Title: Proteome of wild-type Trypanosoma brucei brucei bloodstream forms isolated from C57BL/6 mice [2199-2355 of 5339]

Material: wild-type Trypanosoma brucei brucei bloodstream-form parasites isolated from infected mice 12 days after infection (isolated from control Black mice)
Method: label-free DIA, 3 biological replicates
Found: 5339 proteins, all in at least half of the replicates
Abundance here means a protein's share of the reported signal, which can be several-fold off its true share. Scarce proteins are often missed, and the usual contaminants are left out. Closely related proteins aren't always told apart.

U6 snRNA-associated sm-like protein Lsm2 (Tb927.8.5180) [Tb927.8.5180:mRNA-p1]: 33 ppm; RNA-binding protein, putative (Tb927.8.4170) [Tb927.8.4170:mRNA-p1]: 33 ppm; hypothetical protein, conserved (Tb927.7.7050) [Tb927.7.7050:mRNA-p1]: 33 ppm; exosome complex exonuclease RRP40 (Tb927.9.7070) [Tb927.9.7070:mRNA-p1]: 33 ppm; hypothetical protein, conserved (Tb927.8.3990) [Tb927.8.3990:mRNA-p1]: 33 ppm; fatty acyl CoA synthetase 4 (Tb927.9.4230) [Tb927.9.4230:mRNA-p1]: 33 ppm; Golgi SNAP receptor complex member 1, putative (Tb927.11.10270) [Tb927.11.10270:mRNA-p1]: 33 ppm; ssm4 protein, putative (Tb927.7.6380) [Tb927.7.6380:mRNA-p1]: 33 ppm; transcription elongation factor SPT5, putative (Tb927.2.5030) [Tb927.2.5030:mRNA-p1]: 33 ppm; Cytoskeleton-associated protein 41 kDa (Tb927.9.6920) [Tb927.9.6920:mRNA-p1]: 33 ppm; WD domain, G-beta repeat, putative (Tb927.10.15640) [Tb927.10.15640:mRNA-p1]: 33 ppm; phosphomannose isomerase (Tb927.11.14780) [Tb927.11.14780:mRNA-p1]: 33 ppm.
ubiquitin activating enzyme, putative (Tb927.11.5170) [Tb927.11.5170:mRNA-p1]: 33 ppm; hypothetical protein, conserved (Tb927.10.4010) [Tb927.10.4010:mRNA-p1]: 33 ppm; Enriched in surface-labeled proteome protein 11 (Tb927.4.3040) [Tb927.4.3040:mRNA-p1]: 33 ppm; expression site-associated gene 1 (ESAG1) protein, putative, expression site-associated gene (ESAG) protein, putative (Tb927.1.4870) from Trypanosoma brucei: 33 ppm; splicing factor 3a, putative (Tb927.6.3160) [Tb927.6.3160:mRNA-p1]: 33 ppm; Noc2p family, putative (Tb927.10.12430) [Tb927.10.12430:mRNA-p1]: 33 ppm; brix domain containing protein, putative (Tb927.3.2830) [Tb927.3.2830:mRNA-p1]: 33 ppm; Flagellar Member 4 (Tb927.8.7950) [Tb927.8.7950:mRNA-p1]: 33 ppm; vacuolar protein sorting-associated protein 4, putative (Tb927.3.3280) [Tb927.3.3280:mRNA-p1]: 33 ppm; Vacuolar sorting protein 39 domain 1/Vacuolar sorting protein 39 domain 2, putative (Tb927.1.4760) from Trypanosoma brucei: 33 ppm; UDP-Gal or UDP-GlcNAc-dependent glycosyltransferase, putative (Tb927.7.300) [Tb927.7.300:mRNA-p1]: 33 ppm; Pentatricopeptide repeat protein (PPR), putative (Tb927.10.810) [Tb927.10.810:mRNA-p1]: 33 ppm.
cytosolic nonspecific dipeptidase, putative (Tb927.10.12260) [Tb927.10.12260:mRNA-p1]: 33 ppm; glutathione synthetase, putative (Tb927.7.4000) [Tb927.7.4000:mRNA-p1]: 33 ppm; phosphoglycerate mutase protein, putative (Tb927.5.3580) [Tb927.5.3580:mRNA-p1]: 33 ppm; ATP-dependent RNA helicase, putative (Tb927.11.4380) [Tb927.11.4380:mRNA-p1]: 33 ppm; Heparin cofactor 2 (Serpind1) [P49182] from Mus musculus: 33 ppm; serine/threonine-protein kinase NrkA (Tb927.4.5390) [Tb927.4.5390:mRNA-p1]: 32 ppm; N-acetyltransferase, putative (Tb927.7.2360) [Tb927.7.2360:mRNA-p1]: 32 ppm; Vacuolar sorting protein 9 (VPS9) domain containing protein, putative (Tb11.v5.0853) [Tb11.v5.0853.1-p1]: 32 ppm; Dynein, axonemal, heavy chain 7B (Dnah7b) [A0A571BD48] from Mus musculus: 32 ppm; hypothetical protein, conserved (Tb927.10.3820) [Tb927.10.3820:mRNA-p1]: 32 ppm; mitochondrial ATP-dependent zinc metallopeptidase, putative (Tb927.4.3300) [Tb927.4.3300:mRNA-p1]: 32 ppm; mitochondrial import inner membrane translocase subunit tim17 (Tb927.11.13290) [Tb927.11.13290:mRNA-p1]: 32 ppm.
Alpha-amylase 1 (Amy1) [P00687] from Mus musculus: 32 ppm; Snf7, putative (Tb927.11.2110) [Tb927.11.2110:mRNA-p1]: 32 ppm; NADH-cytochrome b5 reductase, putative (Tb927.7.2710) [Tb927.7.2710:mRNA-p1]: 32 ppm; DNA topoisomerase III, putative (Tb927.11.9170) [Tb927.11.9170:mRNA-p1]: 32 ppm; Uncharacterized protein (Tb927.1.2970) from Trypanosoma brucei: 32 ppm; vacuolar sorting protein, putative (Tb927.11.14290) [Tb927.11.14290:mRNA-p1]: 32 ppm; proteasome 26S non-ATPase subunit 9, putative (Tb927.8.5740) [Tb927.8.5740:mRNA-p1]: 32 ppm; TFIIF-stimulated CTD phosphatase, putative (Tb927.7.3750) [Tb927.7.3750:mRNA-p1]: 32 ppm; small nuclear ribonucleoprotein Sm-F (Tb927.9.10250) [Tb927.9.10250:mRNA-p1]: 32 ppm; Alpha/beta hydrolase family, putative (Tb927.9.12980) [Tb927.9.12980:mRNA-p1]: 32 ppm; hypothetical protein, conserved (Tb927.8.4270) [Tb927.8.4270:mRNA-p1]: 32 ppm; target SNARE, putative (Tb927.11.8790) [Tb927.11.8790:mRNA-p1]: 32 ppm.
inorganic pyrophosphatase, putative (Tb927.3.2840) [Tb927.3.2840:mRNA-p1]: 32 ppm; cAMP response protein, putative (Tb927.11.12860) [Tb927.11.12860.2-p1]: 32 ppm; chaperonin HSP60, mitochondrial precursor, putative (Tb927.6.4090) [Tb927.6.4090:mRNA-p1]: 32 ppm; FG-GAP repeat protein, putative (Tb927.11.11720) [Tb927.11.11720:mRNA-p1]: 32 ppm; tubulin binding cofactor c, putative (Tb927.10.15290) [Tb927.10.15290:mRNA-p1]: 32 ppm; N-acetyltransferase subunit ARD1 (Tb927.11.4530) [Tb927.11.4530:mRNA-p1]: 32 ppm; STE/STE11 serine/threonine-protein kinase, putative (Tb927.10.10350) [Tb927.10.10350:mRNA-p1]: 32 ppm; caltractin, putative (Tb927.10.6980) [Tb927.10.6980:mRNA-p1]: 32 ppm; Capping enzyme RNA triphosphatase 1 (Tb927.3.2190) [Tb927.3.2190:mRNA-p1]: 32 ppm; QA-SNARE protein putative (Tb927.9.13030) [Tb927.9.13030:mRNA-p1]: 32 ppm; Tb927.8.1090 [Tb927.8.1090:mRNA-p1]: 32 ppm; inositol-1,4,5-trisphosphate (IP3) 5-phosphatase, putative (Tb927.11.6270) [Tb927.11.6270:mRNA-p1]: 32 ppm.
Kinesin-13 6, putative (Tb927.9.9870) [Tb927.9.9870:mRNA-p1]: 32 ppm; Cleavage stimulation factor subunit 50, putative (Tb927.6.1830) [Tb927.6.1830:mRNA-p1]: 32 ppm; DNA mismatch repair protein MSH2, putative (Tb927.10.11020) [Tb927.10.11020:mRNA-p1]: 32 ppm; cAMP response protein 10 (Tb927.11.7180) [Tb927.11.7180:mRNA-p1]: 32 ppm; expression site-associated gene 3 (ESAG3) protein, putative (Tb11.v5.0752) [Tb11.v5.0752.1-p1]: 32 ppm; hypothetical protein, conserved (Tb927.10.2650) [Tb927.10.2650:mRNA-p1]: 32 ppm; DNA repair protein Rad9, putative (Tb927.9.6010) [Tb927.9.6010:mRNA-p1]: 31 ppm; Beta-lactamase superfamily domain containing protein, putative (Tb927.7.3170) [Tb927.7.3170:mRNA-p1]: 31 ppm; MSP-A, putative (Tb927.11.7750) [Tb927.11.7750:mRNA-p1]: 31 ppm; protein tyrosine phosphatase, putative (Tb927.10.10610) [Tb927.10.10610:mRNA-p1]: 31 ppm; phosphoglycerate mutase, putative (Tb927.11.2910) [Tb927.11.2910:mRNA-p1]: 31 ppm; Sel1 repeat, putative (Tb927.8.1250) [Tb927.8.1250:mRNA-p1]: 31 ppm.
MSP-A, putative, chrXI additional, unordered contigs (Tb11.0370) from Trypanosoma brucei: 31 ppm; mitochondrial import inner membrane translocase subunit tim13 (Tb927.10.11520) [Tb927.10.11520:mRNA-p1]: 31 ppm; Endoplasmic Reticulum-Golgi Intermediate Compartment (ERGIC)/Endoplasmic reticulum vesicle transporter, putative (Tb927.4.5100) [Tb927.4.5100:mRNA-p1]: 31 ppm; Golgi reassembly stacking protein (GRASP homologue), putative (Tb927.11.2660) [Tb927.11.2660:mRNA-p1]: 31 ppm; hypothetical protein, conserved (Tb927.2.5130) [Tb927.2.5130:mRNA-p1]: 31 ppm; amino acid transporter 1, putative (Tb927.8.7610) [Tb927.8.7610:mRNA-p1]: 31 ppm; OTU-like cysteine protease, putative (Tb927.10.8790) [Tb927.10.8790:mRNA-p1]: 31 ppm; RNA-editing substrate binding complex protein RESC6 (Tb927.5.3010) [Tb927.5.3010:mRNA-p1]: 31 ppm; kinetoplast-associated protein 6 (Tb927.10.8890) [Tb927.10.8890:mRNA-p1]: 31 ppm; dynein light chain, putative (Tb927.10.15580) [Tb927.10.15580:mRNA-p1]: 31 ppm; ADP-ribosylation factor GTPase activating protein, putative (Tb927.9.15490) [Tb927.9.15490:mRNA-p1]: 31 ppm; hypothetical protein, conserved (Tb927.10.1320) [Tb927.10.1320:mRNA-p1]: 31 ppm.
hypothetical protein, conserved (Tb927.5.2340) [Tb927.5.2340:mRNA-p1]: 31 ppm; spliceosome-associated protein, putative (Tb927.6.2000) [Tb927.6.2000:mRNA-p1]: 31 ppm; AMP deaminase, putative (Tb927.11.3850) [Tb927.11.3850:mRNA-p1]: 31 ppm; Pentatricopeptide repeat protein (PPR), putative (Tb927.11.14440) [Tb927.11.14440:mRNA-p1]: 31 ppm; DNA ligase I, putative (Tb927.6.4780) [Tb927.6.4780.1:mRNA-p1]: 31 ppm; Enriched in surface-labeled proteome protein 12 (Tb927.7.4230) [Tb927.7.4230:mRNA-p1]: 31 ppm; hypothetical protein, conserved (Tb927.11.13340) [Tb927.11.13340:mRNA-p1]: 31 ppm; hypothetical protein, conserved (Tb927.6.3220) [Tb927.6.3220:mRNA-p1]: 31 ppm; kinetoplast-associated protein, putative (Tb927.8.7260) [Tb927.8.7260:mRNA-p1]: 31 ppm; Right handed beta helix region/Periplasmic copper-binding protein (NosD), putative (Tb927.11.1380) [Tb927.11.1380:mRNA-p1]: 31 ppm; hypothetical protein, conserved (Tb927.7.3700) [Tb927.7.3700:mRNA-p1]: 31 ppm; conserved protein (Tb927.6.570) [Tb927.6.570:mRNA-p1]: 31 ppm.
cyclin-like F-box protein 2 (Tb927.1.4650) from Trypanosoma brucei: 31 ppm; hypothetical protein, conserved (Tb927.6.2120) [Tb927.6.2120:mRNA-p1]: 31 ppm; Uncharacterized protein (Tb927.1.3450) from Trypanosoma brucei: 31 ppm; hypothetical protein, conserved (Tb927.8.610) [Tb927.8.610:mRNA-p1]: 31 ppm; hypothetical protein, conserved (Tb927.9.3560) [Tb927.9.3560:mRNA-p1]: 31 ppm; ATP-dependent DEAD/H RNA helicase, putative (Tb11.v5.0277) [Tb11.v5.0277.1-p1]: 31 ppm; endonuclease/exonuclease/phosphatase, putative (Tb927.11.7820) [Tb927.11.7820:mRNA-p1]: 31 ppm; Vesicle transport v-SNARE protein N-terminus, putative (Tb927.8.3470) [Tb927.8.3470:mRNA-p1]: 31 ppm; hypothetical protein, conserved (Tb927.10.3160) [Tb927.10.3160:mRNA-p1]: 31 ppm; lysosomal alpha-mannosidase precursor, putative (Tb927.10.2570) [Tb927.10.2570:mRNA-p1]: 31 ppm; DNA topoisomerase ii (Tb927.9.5590) [Tb927.9.5590:mRNA-p1]: 30 ppm; hypothetical protein, conserved (Tb927.10.9150) [Tb927.10.9150:mRNA-p1]: 30 ppm.
quiescin sulfhydryl oxidase (Tb927.6.1850) [Tb927.6.1850:mRNA-p1]: 30 ppm; hypothetical protein (Tb927.5.2000) [Tb927.5.2000:mRNA-p1]: 30 ppm; chaperone protein DnaJ, putative (Tb927.11.5220) [Tb927.11.5220:mRNA-p1]: 30 ppm; hypothetical protein, conserved (Tb927.7.5290) [Tb927.7.5290:mRNA-p1]: 30 ppm; Sas10/Utp3/C1D family/Sas10 C-terminal domain containing protein, putative (Tb927.11.8050) [Tb927.11.8050:mRNA-p1]: 30 ppm; DNA-directed RNA polymerase III subunit C1 (Tb927.10.2780) [Tb927.10.2780:mRNA-p1]: 30 ppm; mitochondrial DNA polymerase beta (Tb927.5.2780) [Tb927.5.2780:mRNA-p1]: 30 ppm; hypothetical protein, conserved (Tb11.v5.0968) [Tb11.v5.0968.1-p1]: 30 ppm; exportin 1 (Tb927.11.14340) [Tb927.11.14340:mRNA-p1]: 30 ppm; RNA polymerase subunit, putative (Tb927.11.14490) [Tb927.11.14490:mRNA-p1]: 30 ppm; Concanavalin A-like lectin/glucanases superfamily/Beige/BEACH domain containing protein, putative (Tb927.8.2060) [Tb927.8.2060:mRNA-p1]: 30 ppm; ABC1 family, putative (Tb927.10.8730) [Tb927.10.8730:mRNA-p1]: 30 ppm.
Atypical serine/threonine protein kinase BUD32, putative (Tb927.11.850) [Tb927.11.850:mRNA-p1]: 30 ppm; hypothetical protein, conserved (Tb927.11.1200) [Tb927.11.1200:mRNA-p1]: 30 ppm; CAMK/CAMKL family protein kinase, putative (Tb927.2.1820) [Tb927.2.1820:mRNA-p1]: 30 ppm; Kinetochore interacting protein 2 (Tb927.5.1320) [Tb927.5.1320:mRNA-p1]: 30 ppm; Double RNA binding domain protein 7 (Tb927.4.400) [Tb927.4.400:mRNA-p1]: 30 ppm; RNA-editing substrate binding complex protein RESC12 (Tb927.4.4160) [Tb927.4.4160:mRNA-p1]: 30 ppm; N-acetyltransferase complex ARD1 subunit, putative (Tb927.3.610) from Trypanosoma brucei: 30 ppm; Cornifin (SPRR) family, putative (Tb11.0330) from Trypanosoma brucei: 30 ppm; Mon2 domain-containing protein (Tb927.11.12470) [Tb927.11.12470:mRNA-p1]: 30 ppm; Immunoglobulin heavy variable 1-66 (Ighv1-66) [A0A075B5X5] from Mus musculus: 30 ppm; WD40 repeat-containing protein (Tb927.10.9920) [Tb927.10.9920:mRNA-p1]: 30 ppm; ubiquitin-protein ligase, putative (Tb927.4.770) [Tb927.4.770:mRNA-p1]: 30 ppm.
Alpha/beta hydrolase family, putative (Tb927.11.14160) [Tb927.11.14160:mRNA-p1]: 30 ppm; Kinesin-like protein KIF11 (Kif11) [Q6P9P6] from Mus musculus: 30 ppm; deoxyhypusine hydroxylase, putative (Tb927.9.2580) [Tb927.9.2580:mRNA-p1]: 30 ppm; tRNA synthetases class II (A)/Threonyl and Alanyl tRNA synthetase second additional domain containing protein, putative (Tb927.9.6650) [Tb927.9.6650:mRNA-p1]: 30 ppm; expression site-associated gene 5 (ESAG5) protein, putative (Tb927.4.810) [Tb927.4.810:mRNA-p1]: 30 ppm; FLA1-like protein (Tb927.10.6180) [Tb927.10.6180:mRNA-p1]: 30 ppm; Alpha/beta hydrolase family, putative (Tb927.11.3690) [Tb927.11.3690:mRNA-p1]: 30 ppm; Present in the outer mitochondrial membrane proteome 31 (Tb927.6.3680) [Tb927.6.3680:mRNA-p1]: 30 ppm; GPI transamidase subunit Tta1 (Tb927.11.15760) [Tb927.11.15760:mRNA-p1]: 30 ppm; hypothetical protein, conserved (Tb927.11.1720) [Tb927.11.1720:mRNA-p1]: 30 ppm; hypothetical protein, conserved (Tb927.11.6920) [Tb927.11.6920:mRNA-p1]: 30 ppm; Nucleoporin NUP62 (Tb927.4.5200) [Tb927.4.5200:mRNA-p1]: 30 ppm.
hypothetical protein, conserved (Tb927.2.2860) [Tb927.2.2860:mRNA-p1]: 30 ppm; synaptojanin (N-terminal domain), putative (Tb927.9.10640) [Tb927.9.10640:mRNA-p1]: 30 ppm; methyltransferase domain containing protein, putative (Tb11.v5.0775) [Tb11.v5.0775.1-p1]: 30 ppm; Lipopolysaccharide-binding protein (Lbp) [Q61805] from Mus musculus: 29 ppm; Protein of unknown function (DUF1279), putative (Tb927.10.14590) [Tb927.10.14590:mRNA-p1]: 29 ppm; phosphoglycerate kinase (Tb927.1.710) [Tb927.1.710:mRNA-p1]: 29 ppm, found in 2 of 3; hypothetical protein, conserved (Tb927.10.11150) [Tb927.10.11150:mRNA-p1]: 29 ppm; acyl-CoA synthetase, putative (Tb927.6.2010) [Tb927.6.2010:mRNA-p1]: 29 ppm; peroxisomal membrane protein 4, putative (Tb927.9.1720) [Tb927.9.1720:mRNA-p1]: 29 ppm; nuclear cap binding complex subunit CBP110 (Tb927.10.2990) [Tb927.10.2990:mRNA-p1]: 29 ppm; pre-RNA processing PIH1/Nop17, putative (Tb927.10.12860) [Tb927.10.12860:mRNA-p1]: 29 ppm; Immunoglobulin heavy variable 1-4 (Ighv1-4) [A0A075B5T4] from Mus musculus: 29 ppm.
Immunoglobulin heavy variable 13-2 (Ighv13-2) [A0A087WPN7] from Mus musculus: 29 ppm, found in 2 of 3.